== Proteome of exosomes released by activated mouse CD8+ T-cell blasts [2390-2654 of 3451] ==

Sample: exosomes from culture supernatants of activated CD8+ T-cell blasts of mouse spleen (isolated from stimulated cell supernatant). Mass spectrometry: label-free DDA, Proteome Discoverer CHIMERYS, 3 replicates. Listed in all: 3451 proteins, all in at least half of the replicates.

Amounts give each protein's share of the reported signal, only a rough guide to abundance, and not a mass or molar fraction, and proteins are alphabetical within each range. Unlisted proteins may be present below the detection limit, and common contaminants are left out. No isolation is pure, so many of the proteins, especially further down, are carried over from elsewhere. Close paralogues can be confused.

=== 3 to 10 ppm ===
* AP2-associated protein kinase 1 (Aak1)
* Protein AATF (Aatf)
* ATP-binding cassette sub-family A member 7 (Abca7)
* Costars family protein ABRACL (Abracl)
* Beta-centractin (Actr1b)
* Disintegrin and metalloproteinase domain-containing protein 8 (Adam8)
* Adenylate cyclase type 3 (Adcy3)
* Acireductone dioxygenase (Adi1)
* Adenosine kinase (Adk)
* Arf-GAP domain and FG repeat-containing protein 1 (Agfg1)
* Aminoacyl tRNA synthase complex-interacting multifunctional protein 1 (Aimp1)
* A-kinase anchor protein 9 (Akap9)
* Alpha-ketoglutarate-dependent dioxygenase alkB homolog 7, mitochondrial (Alkbh7)
* AP-3 complex subunit beta-1 (Ap3b1)
* AP-3 complex subunit delta-1 (Ap3d1)
* Adipocyte plasma membrane-associated protein (Apmap)
* ADP-ribosylation factor-like protein 2 (Arl2)
* Armadillo repeat-containing protein 6 (Armc6)
* ATP synthase F(1) complex subunit gamma, mitochondrial (Atp5f1c)
* V-type proton ATPase subunit D (Atp6v1d)
* Phospholipid-transporting ATPase ID (Atp8b2)
* ATP synthase mitochondrial F1 complex assembly factor 2 (Atpaf2)
* BAG family molecular chaperone regulator 5 (Bag5)
* Protein bicaudal D homolog 2 (Bicd2)
* Myc box-dependent-interacting protein 1 (Bin1)
* Bromodomain-containing protein 4 (Brd4)
* Protein BRICK1 (Brk1)
* Bystin (Bysl)
* Capping protein, Arp2/3 and myosin-I linker protein 2 (Carmil2)
* Caspase-6 (Casp6)
* E3 ubiquitin-protein ligase CBL (Cbl)
* Cyclin-L2 (Ccnl2)
* Antigen-presenting glycoprotein CD1d1 (Cd1d1)
* Complement decay-accelerating factor, GPI-anchored (Cd55)
* T-lymphocyte activation antigen CD86 (Cd86)
* Codanin-1 (Cdan1)
* Cell division cycle protein 27 homolog (Cdc27)
* Borealin (Cdca8)
* CDP-diacylglycerol--inositol 3-phosphatidyltransferase (Cdipt)
* Cell surface hyaluronidase (Cemip2)
* Coiled-coil-helix-coiled-coil-helix domain-containing protein 2 (Chchd2)
* Chromodomain-helicase-DNA-binding protein 1 (Chd1)
* Rab proteins geranylgeranyltransferase component A 1 (Chm)
* Cytoskeleton-associated protein 2 (Ckap2)
* Methylosome subunit pICln (Clns1a)
* Cap-specific mRNA (nucleoside-2'-O-)-methyltransferase 1 (Cmtr1)
* Cleavage and polyadenylation specificity factor subunit 6 (Cpsf6)
* Peroxisomal carnitine O-octanoyltransferase (Crot)
* Cysteine and glycine-rich protein 1 (Csrp1)
* Cytotoxic T-lymphocyte protein 4 (Ctla4)
* Catenin alpha-1 (Ctnna1)
* Beta-catenin-like protein 1 (Ctnnbl1)
* Dipeptidyl peptidase 1 (Ctsc)
* Cytochrome b5 (Cyb5a)
* Cytochrome b5 type B (Cyb5b)
* Cytochrome b-245 chaperone 1 (Cybc1)
* Disheveled-associated activator of morphogenesis 1 (Daam1)
* DDB1- and CUL4-associated factor 1 (Dcaf1)
* Protein DDI1 homolog 2 (Ddi2)
* Probable ATP-dependent RNA helicase DDX56 (Ddx56)
* Density-regulated protein (Denr)
* Protein diaphanous homolog 2 (Diaph2)
* Dedicator of cytokinesis protein 5 (Dock5)
* Deoxyhypusine hydroxylase (Dohh)
* Diphthine methyl ester synthase (Dph5)
* Dipeptidyl peptidase 9 (Dpp9)
* Probable E3 ubiquitin-protein ligase DTX2 (Dtx2)
* Elongation factor-like GTPase 1 (Efl1)
* Eukaryotic translation initiation factor 1 (Eif1)
* eIF-2-alpha kinase GCN2 (Eif2ak4)
* Translation initiation factor eIF2B subunit delta (Eif2b4)
* Zinc phosphodiesterase ELAC protein 2 (Elac2)
* Elongator complex protein 3 (Elp3)
* Endoplasmic reticulum membrane protein complex subunit 7 (Emc7)
* Enolase-phosphatase E1 (Enoph1)
* Exosome complex component RRP4 (Exosc2)
* Acyl-CoA (8-3)-desaturase (Fads1)
* FAS-associated factor 1 (Faf1)
* Serine protease FAM111A (Fam111a)
* F-box only protein 3 (Fbxo3)
* Peptidyl-prolyl cis-trans isomerase FKBP2 (Fkbp2)
* Protein farnesyltransferase/geranylgeranyltransferase type-1 subunit alpha (Fnta)
* Protein furry homolog (Fry)
* Gamma-aminobutyric acid receptor-associated protein-like 2 (Gabarapl2)
* Polypeptide N-acetylgalactosaminyltransferase 1 (Galnt1)
* Polypeptide N-acetylgalactosaminyltransferase 2 (Galnt2)
* ADP-ribosylation factor-binding protein GGA1 (Gga1)
* Glutaminase kidney isoform, mitochondrial (Gls)
* Golgin subfamily A member 3 (Golga3)
* Golgi phosphoprotein 3 (Golph3)
* G-protein coupled receptor 55 (Gpr55)
* G-protein-signaling modulator 2 (Gpsm2)
* Glutamate-rich WD repeat-containing protein 1 (Grwd1)
* Glutathione S-transferase A1 (Gsta1)
* General transcription factor IIF subunit 2 (Gtf2f2)
* Guanylate kinase (Guk1)
* Huntingtin-interacting protein 1-related protein (Hip1r)
* Protein HIRA (Hira)
* High mobility group protein 20A (Hmg20a)
* Heterogeneous nuclear ribonucleoprotein D-like (Hnrnpdl)
* Isoamyl acetate-hydrolyzing esterase 1 homolog (Iah1)
* Interferon alpha/beta receptor 2 (Ifnar2)
* Interleukin-27 receptor subunit alpha (Il27ra)
* Inner centromere protein (Incenp)
* Importin-11 (Ipo11)
* Potassium voltage-gated channel subfamily A member 3 (Kcna3)
* Lysine-specific demethylase 3A (Kdm3a)
* Lysine-specific demethylase 6B (Kdm6b)
* Kinesin light chain 1 (Klc1)
* Killer cell lectin-like receptor 7 (Klra7)
* Outer kinetochore KNL1 complex subunit KNL1 (Knl1)
* Kinectin (Ktn1)
* Endoribonuclease LACTB2 (Lactb2)
* LIM domain-containing protein 2 (Limd2)
* Ligand of Numb protein X 2 (Lnx2)
* Lysophosphatidylcholine acyltransferase 1 (Lpcat1)
* Leucine-rich repeat flightless-interacting protein 2 (Lrrfip2)
* Cell growth-regulating nucleolar protein (Lyar)
* Mitotic spindle assembly checkpoint protein MAD1 (Mad1l1)
* Lysosomal alpha-mannosidase (Man2b1)
* Alpha-mannosidase 2C1 (Man2c1)
* Dual specificity mitogen-activated protein kinase kinase 3 (Map2k3)
* Dual specificity mitogen-activated protein kinase kinase 4 (Map2k4)
* E3 ubiquitin-protein ligase MARCHF5 (Marchf5)
* Mini-chromosome maintenance complex-binding protein (Mcmbp)
* Mediator of RNA polymerase II transcription subunit 15 (Med15)
* MMS19 nucleotide excision repair protein homolog (Mms19)
* MOB kinase activator 3A (Mob3a)
* Large ribosomal subunit protein uL2m (Mrpl2)
* Small ribosomal subunit protein uS11m (Mrps11)
* Mitochondrial peptide methionine sulfoxide reductase (Msra)
* Protein LYRIC (Mtdh)
* Phosphatidylinositol-3,5-bisphosphate 3-phosphatase MTMR2 (Mtmr2)
* Metaxin-1 (Mtx1)
* Myeloid-associated differentiation marker (Myadm)
* Unconventional myosin-XVIIIa (Myo18a)
* NEDD8-activating enzyme E1 regulatory subunit (Nae1)
* NAD(P)H-hydrate epimerase (Naxe)
* Nuclear cap-binding protein subunit 3 (Ncbp3)
* BOS complex subunit NCLN (Ncln)
* Protein NDRG2 (Ndrg2)
* NADH-ubiquinone oxidoreductase 75 kDa subunit, mitochondrial (Ndufs1)
* NADH dehydrogenase [ubiquinone] flavoprotein 1, mitochondrial (Ndufv1)
* Ubiquitin-like protein NEDD8 (Nedd8)
* Nuclear factor of activated T-cells, cytoplasmic 2 (Nfatc2)
* Protein Niban 2 (Niban2)
* 60S ribosome subunit biogenesis protein NIP7 homolog (Nip7)
* Protein NLRC3 (Nlrc3)
* Nuclear protein localization protein 4 homolog (Nploc4)
* N-terminal Xaa-Pro-Lys N-methyltransferase 1 (Ntmt1)
* Diphosphoinositol polyphosphate phosphohydrolase 2 (Nudt4)
* Protein numb homolog (Numb)
* Nuclear pore complex protein Nup107 (Nup107)
* Nuclear pore complex protein Nup133 (Nup133)
* Oxysterol-binding protein-related protein 3 (Osbpl3)
* OTU domain-containing protein 4 (Otud4)
* T-cell receptor beta chain V region C5 (P04213)
* Putative P2Y purinoceptor 10 (P2ry10)
* Poly(A)-specific ribonuclease PARN (Parn)
* Protein polybromo-1 (Pbrm1)
* Prenylcysteine oxidase 1 (Pcyox1)
* Programmed cell death protein 5 (Pdcd5)
* Pyruvate dehydrogenase E1 component subunit alpha, somatic form, mitochondrial (Pdha1)
* Pyruvate dehydrogenase E1 component subunit beta, mitochondrial (Pdhb)
* Pyridoxal-dependent decarboxylase domain-containing protein 1 (Pdxdc1)
* GPI-anchor transamidase component PIGS (Pigs)
* Phosphatidylinositol 4,5-bisphosphate 3-kinase catalytic subunit delta isoform (Pik3cd)
* Phosphatidylinositol 3-kinase regulatory subunit alpha (Pik3r1)
* Mitochondrial-processing peptidase subunit alpha (Pmpca)
* Arginine/serine-rich protein PNISR (Pnisr)
* DNA-directed RNA polymerase I subunit RPA49 (Polr1e)
* DNA-directed RNA polymerases I, II, and III subunit RPABC3 (Polr2h)
* Periostin (Postn)
* Peptidyl-prolyl cis-trans isomerase H (Ppih)
* Protein phosphatase 1 regulatory subunit 12A (Ppp1r12a)
* Peptidylprolyl isomerase domain and WD repeat-containing protein 1 (Ppwd1)
* Protein arginine N-methyltransferase 3 (Prmt3)
* Prolyl-tRNA synthetase associated domain-containing protein 1 (Prorsd1)
* U4/U6 small nuclear ribonucleoprotein Prp31 (Prpf31)
* Protein PRRC1 (Prrc1)
* Proteasome inhibitor PI31 subunit (Psmf1)
* Protein tyrosine phosphatase type IVA 3 (Ptp4a3)
* Tyrosine-protein phosphatase non-receptor type 7 (Ptpn7)
* Transcriptional regulator protein Pur-beta (Purb)
* Pseudouridylate synthase PUS7L (Pus7l)
* Periodic tryptophan protein 1 homolog (Pwp1)
* Splicing factor C9orf78 homolog (Q3TQI7)
* Queuine tRNA-ribosyltransferase catalytic subunit 1 (Qtrt1)
* Ras-related protein Rab-3D (Rab3d)
* Geranylgeranyl transferase type-2 subunit alpha (Rabggta)
* mRNA export factor (Rae1)
* Ran-binding protein 3 (Ranbp3)
* RNA-binding protein 15 (Rbm15)
* Proto-oncogene c-Rel (Rel)
* Transcription factor p65 (Rela)
* Replication factor C subunit 1 (Rfc1)
* Replication factor C subunit 5 (Rfc5)
* Regulator of G-protein signaling 10 (Rgs10)
* Telomere-associated protein RIF1 (Rif1)
* Serine/threonine-protein kinase RIO2 (Riok2)
* Ribonuclease H2 subunit B (Rnaseh2b)
* E3 ubiquitin-protein ligase RING2 (Rnf2)
* Ribosomal protein eL22-like 1 (Rpl22l1)
* Small ribosomal subunit protein eS28 (Rps28)
* Pseudouridylate synthase RPUSD2 (Rpusd2)
* Ras-related GTP-binding protein C (Rragc)
* Runt-related transcription factor 3 (Runx3)
* Scaffold attachment factor B1 (Safb)
* SAM domain-containing protein SAMSN-1 (Samsn1)
* Histone deacetylase complex subunit SAP18 (Sap18)
* Stearoyl-CoA desaturase 2 (Scd2)
* Stromal cell-derived factor 2-like protein 1 (Sdf2l1)
* Succinate dehydrogenase [ubiquinone] iron-sulfur subunit, mitochondrial (Sdhb)
* Signal peptidase complex catalytic subunit SEC11C (Sec11c)
* Protein transport protein Sec23A (Sec23a)
* Semaphorin-7A (Sema7a)
* Actin-histidine N-methyltransferase (Setd3)
* Splicing factor 3A subunit 2 (Sf3a2)
* Sideroflexin-1 (Sfxn1)
* Sphingosine-1-phosphate lyase 1 (Sgpl1)
* Proton-coupled zinc antiporter SLC30A1 (Slc30a1)
* Adenosine 3'-phospho 5'-phosphosulfate transporter 2 (Slc35b3)
* STE20-like serine/threonine-protein kinase (Slk)
* U4/U6.U5 small nuclear ribonucleoprotein 27 kDa protein (Snrnp27)
* SNW domain-containing protein 1 (Snw1)
* Sorting nexin-17 (Snx17)
* Signal peptidase complex subunit 3 (Spcs3)
* Maspardin (Spg21)
* Serine/threonine-protein kinase STK11 (Stk11)
* Syntaxin-16 (Stx16)
* Syntaxin-binding protein 6 (Stxbp6)
* Small ubiquitin-related modifier 1 (Sumo1)
* Supervillin (Svil)
* Serine/threonine-protein kinase TAO2 (Taok2)
* Testis-expressed protein 10 (Tex10)
* Treslin (Ticrr)
* Tight junction protein 2 (Tjp2)
* Putative divalent cation/proton antiporter TMEM165 (Tmem165)
* Lamina-associated polypeptide 2, isoforms alpha/zeta (Tmpo)
* Tumor necrosis factor receptor superfamily member 1B (Tnfrsf1b)
* Torsin-1A-interacting protein 1 (Tor1aip1)
* Tumor necrosis factor receptor type 1-associated DEATH domain protein (Tradd)
* Trafficking protein particle complex subunit 6B (Trappc6b)
* Trem-like transcript 2 protein (Treml2)
* Transformation/transcription domain-associated protein (Trrap)
* Tetratricopeptide repeat protein 39C (Ttc39c)
* Ubiquitin-like protein 4A (Ubl4a)
* Uridine-cytidine kinase 2 (Uck2)
* Protein unc-119 homolog B (Unc119b)
* Cytochrome b-c1 complex subunit Rieske, mitochondrial (Uqcrfs1)
* Ubiquitin carboxyl-terminal hydrolase 39 (Usp39)
* Ubiquitin carboxyl-terminal hydrolase 47 (Usp47)
* VPS35 endosomal protein-sorting factor-like (Vps35l)
* Vacuolar protein sorting-associated protein 45 (Vps45)
* WD repeat and HMG-box DNA-binding protein 1 (Wdhd1)
* WD repeat-containing protein 46 (Wdr46)
* WD repeat-containing protein 48 (Wdr48)
* tRNA (34-2'-O)-methyltransferase regulator WDR6 (Wdr6)
* WD repeat-containing protein 76 (Wdr76)
* Protein YIF1B (Yif1b)
* ATP-dependent zinc metalloprotease YME1L1 (Yme1l1)
* E3 ubiquitin-protein ligase ZNRF2 (Znrf2)
* Zinc finger protein ZPR1 (Zpr1)
* Centromere/kinetochore protein zw10 homolog (Zw10)
* Protein zwilch homolog (Zwilch)